# Gm10320 Predicted pseudogene 10320, Mus musculus [E9PW43]

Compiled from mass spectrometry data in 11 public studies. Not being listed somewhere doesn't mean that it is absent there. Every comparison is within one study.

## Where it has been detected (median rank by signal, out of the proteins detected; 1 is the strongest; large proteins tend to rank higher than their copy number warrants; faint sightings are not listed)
- kidney (Mus musculus with Mouse kidney parvovirus)	no. 1100 of 2100 (1 study)
- AML12 cells	no. 1500 of 4100 (1 study)
- aorta	no. 1200 of 1900 (1 study)
- muscle	no. 1900 of 3500 (1 study)
- striatum	no. 3400 of 7800 (1 study)
- cultured hippocampal neurons	no. 3000 of 4400 (1 study)
- prefrontal cortex	no. 3900 of 6200 (1 study)
- hippocampus	no. 4900 of 8400 (1 study)
- brain	no. 5200 of 7600 (1 study)

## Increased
- aorta arch of adult male Ldlr-/- mice | high-fat diet vs normal chow diet | 1.8x (n=5)
- aorta of Ldlr-deficient mice | high-fat diet vs regular chow diet, 6 months | 3.3x (n=4)
- intestinal epithelial cells isolated from the colon of mice | wild-type Citrobacter rodentium infection vs uninfected | 1.5x (n=2)